## Glucose-6-phosphate isomerase (GPI) in Macaca mulatta

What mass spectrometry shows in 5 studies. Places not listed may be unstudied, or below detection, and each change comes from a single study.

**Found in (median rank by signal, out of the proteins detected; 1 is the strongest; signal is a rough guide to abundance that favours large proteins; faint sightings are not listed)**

- seminal plasma — rank 36 of 1600 (1 study)
- skeletal muscle — rank 87 of 2000 (1 study)
- entorhinal cortex — rank 74 of 1300 (1 study)
- frontal pole — rank 160 of 6000 (1 study)
- primary visual cortex — rank 75 of 1200 (1 study)
- hypothalamus — rank 170 of 6100 (1 study)
- superior temporal gyrus — rank 170 of 6000 (1 study)
- pituitary gland — rank 230 of 7200 (1 study)
- supramarginal gyrus — rank 220 of 6200 (1 study)
- dorsolateral prefrontal cortex — rank 95 of 1100 (1 study)
- thymus — rank 240 of 6800 (1 study)
- hippocampus — rank 230 of 5800 (1 study)
- fallopian tube — rank 250 of 6400 (1 study)
- ileocecum — rank 240 of 5300 (1 study)
- adrenal gland — rank 300 of 7100 (1 study)
- duodenum — rank 280 of 5900 (1 study)
- thyroid gland — rank 270 of 5000 (1 study)
- liver — rank 280 of 4900 (1 study)
- facial skin — rank 240 of 3400 (1 study)
- heart — rank 240 of 3300 (1 study)
- kidney — rank 320 of 5900 (1 study)
- uterus — rank 330 of 4800 (1 study)
- spleen — rank 390 of 6400 (1 study)
- cecum — rank 390 of 6500 (1 study)
- ovary — rank 370 of 4400 (1 study)
- skin of back — rank 410 of 5300 (1 study)
- stomach — rank 460 of 6600 (1 study)
- femoral vein — rank 340 of 3300 (1 study)
- aortic arch — rank 410 of 4800 (1 study)
- femoral artery — rank 370 of 3500 (1 study)
- lung — rank 520 of 6200 (1 study)
- pancreas — rank 500 of 5300 (1 study)
- carotid artery — rank 490 of 4500 (1 study)

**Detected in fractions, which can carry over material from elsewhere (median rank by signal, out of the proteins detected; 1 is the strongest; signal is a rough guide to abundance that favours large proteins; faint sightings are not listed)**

- lens nucleus, water-soluble fraction — rank 47 of 180 (1 study)
- lens nucleus, water-insoluble fraction — rank 62 of 270 (1 study)
- amniotic fluid, depleted of abundant proteins — rank 310 of 1300 (1 study)